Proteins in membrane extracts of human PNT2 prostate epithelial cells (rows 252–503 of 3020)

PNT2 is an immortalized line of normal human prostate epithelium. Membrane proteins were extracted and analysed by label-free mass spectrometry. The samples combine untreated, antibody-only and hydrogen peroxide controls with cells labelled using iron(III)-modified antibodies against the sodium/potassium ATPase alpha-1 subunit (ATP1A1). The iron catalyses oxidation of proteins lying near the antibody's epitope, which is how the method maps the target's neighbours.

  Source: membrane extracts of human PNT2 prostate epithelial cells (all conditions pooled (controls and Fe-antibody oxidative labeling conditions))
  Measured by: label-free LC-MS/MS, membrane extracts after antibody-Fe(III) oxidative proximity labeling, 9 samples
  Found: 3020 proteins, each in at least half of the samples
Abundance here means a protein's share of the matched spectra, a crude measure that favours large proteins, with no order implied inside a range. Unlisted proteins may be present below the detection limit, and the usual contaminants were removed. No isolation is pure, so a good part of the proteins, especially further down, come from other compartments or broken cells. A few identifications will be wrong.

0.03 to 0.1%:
symbol,description,usual location
AAAS,Aladin,nucleus and nuclear pore complex
ABCC1,Multidrug resistance-associated protein 1,cell membrane and basolateral cell membrane
ABCF2,ATP-binding cassette sub-family F member 2,
ACTN1,Alpha-actinin-1,cytoplasm and cytoskeleton
ACTN4,Alpha-actinin-4,nucleus and cytoplasm
ACTR3,Actin-related protein 3,cytoplasm and cytoskeleton
ADAR,Double-stranded RNA-specific adenosine deaminase,cytoplasm and nucleus
ALDOA,Fructose-bisphosphate aldolase A,cytoplasm and myofibril
ALG1,Chitobiosyldiphosphodolichol beta-mannosyltransferase,endoplasmic reticulum
ALYREF,THO complex subunit 4,nucleus and cytoplasm
ANLN,Anillin,nucleus and cytoplasm
AP2A1,AP-2 complex subunit alpha-1,cell membrane and membrane
AP2A2,AP-2 complex subunit alpha-2,cell membrane and membrane
ASCC3,Activating signal cointegrator 1 complex subunit 3,nucleus and cytoplasm
ATP13A1,Endoplasmic reticulum transmembrane helix translocase,endoplasmic reticulum
ATP1B1,Sodium/potassium-transporting ATPase subunit beta-1,cell membrane and apical cell membrane
ATP2B1,Plasma membrane calcium-transporting ATPase 1,cell membrane and basolateral cell membrane
ATP5F1C,"ATP synthase F(1) complex subunit gamma, mitochondrial",mitochondrion
ATP5PB,"ATP synthase peripheral stalk subunit b, mitochondrial",mitochondrion
ATP6V0A1,V-type proton ATPase 116 kDa subunit a 1,cytoplasmic vesicle and clathrin-coated vesicle membrane
ATP6V0C,V-type proton ATPase 16 kDa proteolipid subunit c,cytoplasmic vesicle and clathrin-coated vesicle membrane
AUP1,Lipid droplet-regulating VLDL assembly factor AUP1,endoplasmic reticulum and lipid droplet
BSG,Basigin,melanosome and cell membrane
BZW2,eIF5-mimic protein 1,cytoplasm
CAND1,Cullin-associated NEDD8-dissociated protein 1,cytoplasm and nucleus
CAV1,Caveolin-1,Golgi and cell membrane
CCT2,T-complex protein 1 subunit beta,cytoplasm
CCT5,T-complex protein 1 subunit epsilon,cytoplasm and cytoskeleton
CCT6A,T-complex protein 1 subunit zeta,cytoplasm
CCT7,T-complex protein 1 subunit eta,cytoplasm
CCT8,T-complex protein 1 subunit theta,cytoplasm and cytoskeleton
CD109,CD109 antigen,cell membrane
CD44,CD44 antigen,cell membrane and cell projection
CD59,CD59 glycoprotein,cell membrane and secreted
CD9,CD9 antigen,cell membrane and membrane
CDC42,Cell division control protein 42 homolog,cell membrane and cytoplasm
CDH1,Cadherin-1,cell junction and adherens junction
CDH3,Cadherin-3,cell membrane
CHD4,Chromodomain-helicase-DNA-binding protein 4,nucleus and cytoplasm
CKAP4,Cytoskeleton-associated protein 4,endoplasmic reticulum and cell membrane
CLPTM1,Putative lipid scramblase CLPTM1,membrane
CNOT1,CCR4-NOT transcription complex subunit 1,cytoplasm and p-body
COMT,Catechol O-methyltransferase,cytoplasm and cell membrane
COPA,Coatomer subunit alpha,cytoplasm and Golgi
CORO1C,Coronin-1C,cell membrane and cell projection
COX4I1,"Cytochrome c oxidase subunit 4 isoform 1, mitochondrial",mitochondrion
COX5B,"Cytochrome c oxidase subunit 5B, mitochondrial",mitochondrion
CTNNB1,Catenin beta-1,cytoplasm and nucleus
CTSC,Dipeptidyl peptidase 1,lysosome
CYB5B,Cytochrome b5 type B,mitochondrion
CYC1,"Cytochrome c1, heme protein, mitochondrial",mitochondrion
CYP51A1,Lanosterol 14-alpha demethylase,endoplasmic reticulum and microsome membrane
DAGLB,Diacylglycerol lipase-beta,cell membrane
DDX1,ATP-dependent RNA helicase DDX1,nucleus and cytoplasm
DDX17,Probable ATP-dependent RNA helicase DDX17,nucleus and nucleolus
DDX18,ATP-dependent RNA helicase DDX18,nucleus and nucleolus
DHRS7,Dehydrogenase/reductase SDR family member 7,endoplasmic reticulum
DHX15,ATP-dependent RNA helicase DHX15,nucleus and nucleolus
DIAPH1,Protein diaphanous homolog 1,cell membrane and cell projection
DNM2,Dynamin-2,cytoplasm and cytoskeleton
EEF1A2,Elongation factor 1-alpha 2,endoplasmic reticulum
EFTUD2,116 kDa U5 small nuclear ribonucleoprotein component,nucleus
EHD1,EH domain-containing protein 1,recycling endosome membrane and early endosome membrane
EIF2S1,Eukaryotic translation initiation factor 2 subunit 1,cytoplasm and stress granule
EIF2S3/EIF2S3B,Eukaryotic translation initiation factor 2 subunit 3,cytoplasm and cytosol
EIF3E,Eukaryotic translation initiation factor 3 subunit E,cytoplasm and nucleus
EIF4A3,Eukaryotic initiation factor 4A-III,nucleus and cytoplasm
EPCAM,Epithelial cell adhesion molecule,lateral cell membrane and cell junction
EPRS1,Bifunctional glutamate/proline--tRNA ligase,cytoplasm and cytosol
ERLIN1,Erlin-1,endoplasmic reticulum
ERMP1,Endoplasmic reticulum metallopeptidase 1,endoplasmic reticulum
EZR,Ezrin,apical cell membrane and cell projection
FARSB,Phenylalanine--tRNA ligase beta subunit,cytoplasm
FDFT1,Squalene synthase,endoplasmic reticulum
FLII,Protein flightless-1 homolog,nucleus and cytoplasm
FNDC3A,Fibronectin type-III domain-containing protein 3A,Golgi
FTSJ3,pre-rRNA 2'-O-ribose RNA methyltransferase FTSJ3,nucleus and nucleolus
GALNT2,Polypeptide N-acetylgalactosaminyltransferase 2,Golgi and secreted
GLG1,Golgi apparatus protein 1,Golgi and cytoplasm
GNAS,Guanine nucleotide-binding protein G(s) subunit alpha isoforms XLas,cell membrane and apical cell membrane
GNL3,Guanine nucleotide-binding protein-like 3,nucleus and nucleolus
GTF2I,General transcription factor II-I,cytoplasm and nucleus
GTPBP4,GTP-binding protein 4,nucleus and nucleolus
H1-4,Histone H1.4,nucleus and chromosome
H1-5,Histone H1.5,nucleus and chromosome
H2AZ1/H2AZ2,Histone H2A.Z,nucleus and chromosome
HACD2,Very-long-chain (3R)-3-hydroxyacyl-CoA dehydratase 2,endoplasmic reticulum
HACD3,Very-long-chain (3R)-3-hydroxyacyl-CoA dehydratase 3,endoplasmic reticulum
HADHA,"Trifunctional enzyme subunit alpha, mitochondrial",mitochondrion
HK1,Hexokinase-1,mitochondrion and cytoplasm
HLA-B,"HLA class I histocompatibility antigen, B alpha chain",cell membrane and endoplasmic reticulum
HM13,Signal peptide peptidase,endoplasmic reticulum and membrane
HNRNPA3,Heterogeneous nuclear ribonucleoprotein A3,nucleus
HNRNPH1,Heterogeneous nuclear ribonucleoprotein H,nucleus and nucleoplasm
HP1BP3,Heterochromatin protein 1-binding protein 3,nucleus and chromosome
HSPA1A/HSPA1B,Heat shock 70 kDa protein 1A,cytoplasm and nucleus
INF2,Inverted formin-2,cytoplasm and perinuclear region
IPO4,Importin-4,cytoplasm and nucleus
IPO5,Importin-5,cytoplasm and nucleus
IPO7,Importin-7,cytoplasm and nucleus
ITGAV,Integrin alpha-V,cell membrane and cell junction
ITGB5,Integrin beta-5,cell membrane
JUP,Junction plakoglobin,cell junction and adherens junction
KDELR2,ER lumen protein-retaining receptor 2,endoplasmic reticulum and Golgi
KHDRBS1,"KH domain-containing, RNA-binding, signal transduction-associated protein 1",nucleus and cytoplasm
KIF5B,Kinesin-1 heavy chain,cytoplasm and cytoskeleton
KPNA2,Importin subunit alpha-1,cytoplasm and nucleus
LEMD2,LEM domain-containing protein 2,nucleus and cytoplasm
LETM1,Mitochondrial proton/calcium exchanger protein,mitochondrion
LIMA1,LIM domain and actin-binding protein 1,cytoplasm and cell junction
LMAN1,Protein ERGIC-53,endoplasmic reticulum and Golgi
LMNB2,Lamin-B2,nucleus
MACROH2A1,Core histone macro-H2A.1,nucleus and chromosome
MAN2A1,Alpha-mannosidase 2,Golgi
MBOAT7,Membrane-bound acylglycerophosphatidylinositol O-acyltransferase MBOAT7,endoplasmic reticulum
MGST3,"Glutathione S-transferase 3, mitochondrial",mitochondrion
MIA3,Transport and Golgi organization protein 1 homolog,endoplasmic reticulum
MKI67,Proliferation marker protein Ki-67,chromosome and nucleus
MLEC,Malectin,endoplasmic reticulum
MTREX,Exosome RNA helicase MTR4,nucleus and nucleoplasm
MYO1E,Unconventional myosin-Ie,cytoplasm and cytoskeleton
MYO6,Unconventional myosin-VI,Golgi and nucleus
NCL,Nucleolin,nucleus and nucleolus
NCLN,BOS complex subunit NCLN,endoplasmic reticulum
NDC1,Nucleoporin NDC1,nucleus and nuclear pore complex
NOP2,28S rRNA (cytosine(4447)-C(5))-methyltransferase,nucleus and nucleolus
NOP58,Nucleolar protein 58,nucleus and nucleolus
NSF,Vesicle-fusing ATPase,cytoplasm
NUP160,Nuclear pore complex protein Nup160,nucleus and nuclear pore complex
NUP93,Nuclear pore complex protein Nup93,nucleus and nuclear pore complex
OPA1,"Dynamin-like GTPase OPA1, mitochondrial",mitochondrion
PA2G4,Proliferation-associated protein 2G4,cytoplasm and nucleus
PABPC1,Polyadenylate-binding protein 1,cytoplasm and stress granule
PARP1,Poly [ADP-ribose] polymerase 1,chromosome and nucleus
PCBP1,Poly(rC)-binding protein 1,nucleus and cytoplasm
PDCD11,Protein RRP5 homolog,nucleus and nucleolus
PDIA4,Protein disulfide-isomerase A4,endoplasmic reticulum and melanosome
PDIA6,Protein disulfide-isomerase A6,endoplasmic reticulum and cell membrane
PDS5A,Sister chromatid cohesion protein PDS5 homolog A,nucleus
PGRMC1,Membrane-associated progesterone receptor component 1,microsome membrane and smooth endoplasmic reticulum membrane
PIGK,GPI-anchor transamidase,endoplasmic reticulum
PIGS,GPI-anchor transamidase component PIGS,endoplasmic reticulum
PIGT,GPI-anchor transamidase component PIGT,endoplasmic reticulum
PKP2,Plakophilin-2,nucleus and cell junction
PKP3,Plakophilin-3,nucleus and cell junction
PLOD1,"Procollagen-lysine,2-oxoglutarate 5-dioxygenase 1",rough endoplasmic reticulum membrane
PNPLA6,Patatin-like phospholipase domain-containing protein 6,endoplasmic reticulum
POP1,Ribonucleases P/MRP protein subunit POP1,nucleus and nucleolus
POR,NADPH--cytochrome P450 reductase,endoplasmic reticulum
PPIA,Peptidyl-prolyl cis-trans isomerase A,cytoplasm and secreted
PPIB,Peptidyl-prolyl cis-trans isomerase B,virion and endoplasmic reticulum
PPP2R1A,Serine/threonine-protein phosphatase 2A 65 kDa regulatory subunit A alpha isoform,cytoplasm and nucleus
PRPF19,Pre-mRNA-processing factor 19,nucleus and nucleoplasm
PRPF6,Pre-mRNA-processing factor 6,nucleus and nucleoplasm
PSMC1,26S proteasome regulatory subunit 4,cytoplasm and nucleus
PTPN1,Tyrosine-protein phosphatase non-receptor type 1,endoplasmic reticulum
RAB14,Ras-related protein Rab-14,recycling endosome and early endosome membrane
RAB2A,Ras-related protein Rab-2A,endoplasmic reticulum and melanosome
RAB5C,Ras-related protein Rab-5C,cell membrane and early endosome membrane
RAB6A,Ras-related protein Rab-6A,Golgi and cytoplasmic vesicle
RAC1,Ras-related C3 botulinum toxin substrate 1,cell membrane and melanosome
RAN,GTP-binding nuclear protein Ran,nucleus and cytoplasm
RANBP2,E3 SUMO-protein ligase RanBP2,nucleus and nuclear pore complex
RBM14,RNA-binding protein 14,nucleus and nucleolus
RCC1,Regulator of chromosome condensation,nucleus and chromosome
RETSAT,"All-trans-retinol 13,14-reductase",endoplasmic reticulum
RHOA,Transforming protein RhoA,cell membrane and cytoplasm
RHOT2,Mitochondrial Rho GTPase 2,mitochondrion
RNF213,E3 ubiquitin-protein ligase RNF213,cytoplasm and cytosol
RPL11,Large ribosomal subunit protein uL5,nucleus and nucleolus
RPL14,Large ribosomal subunit protein eL14,cytoplasm
RPL18,Large ribosomal subunit protein eL18,cytoplasm and cytosol
RPL19,Large ribosomal subunit protein eL19,cytoplasm
RPL21,Large ribosomal subunit protein eL21,cytoplasm and cytosol
RPL23,Large ribosomal subunit protein uL14,cytoplasm
RPL24,Large ribosomal subunit protein eL24,cytoplasm
RPL26,Large ribosomal subunit protein uL24,cytoplasm
RPL27,Large ribosomal subunit protein eL27,cytoplasm and cytosol
RPL27A,Large ribosomal subunit protein uL15,cytoplasm
RPL28,Large ribosomal subunit protein eL28,cytoplasm
RPL30,Large ribosomal subunit protein eL30,cytoplasm
RPL34,Large ribosomal subunit protein eL34,cytoplasm and cytosol
RPL35,Large ribosomal subunit protein uL29,cytoplasm
RPS11,Small ribosomal subunit protein uS17,cytoplasm and nucleus
RPS13,Small ribosomal subunit protein uS15,cytoplasm and nucleus
RPS14,Small ribosomal subunit protein uS11,cytoplasm and nucleus
RPS15,Small ribosomal subunit protein uS19,cytoplasm
RPS15A,Small ribosomal subunit protein uS8,cytoplasm and nucleus
RPS16,Small ribosomal subunit protein uS9,cytoplasm and nucleus
RPS18,Small ribosomal subunit protein uS13,cytoplasm
RPS19,Small ribosomal subunit protein eS19,cytoplasm and nucleus
RPS6,Small ribosomal subunit protein eS6,cytoplasm and nucleus
RPS9,Small ribosomal subunit protein uS4,cytoplasm and nucleus
SACM1L,Phosphatidylinositol-3-phosphatase SAC1,endoplasmic reticulum and Golgi
SCCPDH,Saccharopine dehydrogenase-like oxidoreductase,
SCRIB,Protein scribble homolog,cell membrane and cell junction
SEC22B,Vesicle-trafficking protein SEC22b,endoplasmic reticulum and Golgi
SEL1L,Protein sel-1 homolog 1,endoplasmic reticulum
SEPTIN7,Septin-7,cytoplasm and chromosome
SERBP1,SERPINE1 mRNA-binding protein 1,cytoplasm and nucleus
SERPINH1,Serpin H1,endoplasmic reticulum
SGPL1,Sphingosine-1-phosphate lyase 1,endoplasmic reticulum
SLC25A1,"Tricarboxylate transport protein, mitochondrial",mitochondrion
SLC25A10,Mitochondrial dicarboxylate carrier,mitochondrion
SLC25A11,Mitochondrial 2-oxoglutarate/malate carrier protein,mitochondrion
SLC25A13,"Electrogenic aspartate/glutamate antiporter SLC25A13, mitochondrial",mitochondrion
SLC30A1,Proton-coupled zinc antiporter SLC30A1,cell membrane and basolateral cell membrane
SLC4A7,Sodium bicarbonate cotransporter 3,basolateral cell membrane and apical cell membrane
SLC7A5,Large neutral amino acids transporter small subunit 1,apical cell membrane and cell membrane
SMARCA5,SWI/SNF-related matrix-associated actin-dependent regulator of chromatin subfamily A member 5,nucleus and chromosome
SMC1A,Structural maintenance of chromosomes protein 1A,nucleus and chromosome
SMC2,Structural maintenance of chromosomes protein 2,nucleus and cytoplasm
SMC3,Structural maintenance of chromosomes protein 3,nucleus and chromosome
SMC4,Structural maintenance of chromosomes protein 4,nucleus and cytoplasm
SMPD4,Sphingomyelin phosphodiesterase 4,endoplasmic reticulum and Golgi
SOAT1,Sterol O-acyltransferase 1,endoplasmic reticulum
SPTLC1,Serine palmitoyltransferase 1,endoplasmic reticulum
SPTLC2,Serine palmitoyltransferase 2,endoplasmic reticulum
SQOR,"Sulfide:quinone oxidoreductase, mitochondrial",mitochondrion
SRPRA,Signal recognition particle receptor subunit alpha,endoplasmic reticulum
SRPRB,Signal recognition particle receptor subunit beta,endoplasmic reticulum
SSR1,Translocon-associated protein subunit alpha,endoplasmic reticulum
STT3A,Dolichyl-diphosphooligosaccharide--protein glycosyltransferase subunit STT3A,endoplasmic reticulum
SUPT16H,FACT complex subunit SPT16,nucleus and chromosome
SURF4,Surfeit locus protein 4,endoplasmic reticulum and Golgi
SYNCRIP,Heterogeneous nuclear ribonucleoprotein Q,cytoplasm and microsome
TAP1,Antigen peptide transporter 1,endoplasmic reticulum
TAP2,Antigen peptide transporter 2,endoplasmic reticulum
TAPBP,Tapasin,endoplasmic reticulum
TCP1,T-complex protein 1 subunit alpha,cytoplasm and cytosol
TM9SF3,Transmembrane 9 superfamily member 3,membrane
TMED7,Transmembrane emp24 domain-containing protein 7,endoplasmic reticulum and Golgi
TMEM126A,Transmembrane protein 126A,mitochondrion
TMEM214,Transmembrane protein 214,endoplasmic reticulum
TMEM33,Transmembrane protein 33,endoplasmic reticulum and melanosome
TMEM43,Transmembrane protein 43,endoplasmic reticulum and nucleus
TMX1,Thioredoxin-related transmembrane protein 1,endoplasmic reticulum and mitochondrion
TMX2,Thioredoxin-related transmembrane protein 2,endoplasmic reticulum and mitochondrion
TOMM20,Mitochondrial import receptor subunit TOM20 homolog,mitochondrion
TOP1,DNA topoisomerase 1,nucleus and nucleolus
TOR1AIP2,Torsin-1A-interacting protein 2,endoplasmic reticulum and nucleus
TRAM1,Translocating chain-associated membrane protein 1,endoplasmic reticulum
TRIM28,Transcription intermediary factor 1-beta,nucleus
TUBG1,Tubulin gamma-1 chain,cytoplasm and cytoskeleton
UBR4,E3 ubiquitin-protein ligase UBR4,cytoplasm and cytoskeleton
UBXN4,UBX domain-containing protein 4,endoplasmic reticulum and nucleus
UFL1,E3 UFM1-protein ligase 1,endoplasmic reticulum and cytoplasm
VAPB,Vesicle-associated membrane protein-associated protein B/C,endoplasmic reticulum
XPO1,Exportin-1,cytoplasm and nucleus
XRCC6,X-ray repair cross-complementing protein 6,nucleus and chromosome
XRN2,5'-3' exoribonuclease 2,nucleus and nucleolus
ZC3HAV1,Zinc finger CCCH-type antiviral protein 1,cytoplasm and nucleus